## IMA4 Oligo-1,6-glucosidase IMA4, Saccharomyces cerevisiae [P0CW41]

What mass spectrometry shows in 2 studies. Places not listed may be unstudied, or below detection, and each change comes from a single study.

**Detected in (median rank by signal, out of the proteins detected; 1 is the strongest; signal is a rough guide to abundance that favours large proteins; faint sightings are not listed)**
• cultured cells: no. 2300 of 3700 (2 studies, 2200 to 2400)

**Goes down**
• nitrogen limitation (C/N 30) vs carbon limitation — Saccharomyces cerevisiae chemostat cultures at dilution rate 0.2 per hour — 1.6× (n=2)
• nitrogen limitation (C/N 50) vs carbon limitation — Saccharomyces cerevisiae chemostat cultures at dilution rate 0.2 per hour — 2.3× (n=2)
• nitrogen limitation (C/N 115) vs carbon limitation — Saccharomyces cerevisiae chemostat cultures at dilution rate 0.2 per hour — 3.4× (n=2)